LOC100305867 Bet v I/Major latex protein domain-containing protein in Glycine max [C6SWY6]

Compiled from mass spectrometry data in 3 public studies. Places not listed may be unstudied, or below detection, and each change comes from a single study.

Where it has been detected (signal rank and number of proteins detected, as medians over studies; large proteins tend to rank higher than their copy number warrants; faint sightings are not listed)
root [#1100 of 5500 (1 study)]
radicle [#1600 of 3100 (1 study)]
leaf [#3300 of 7200 (1 study)]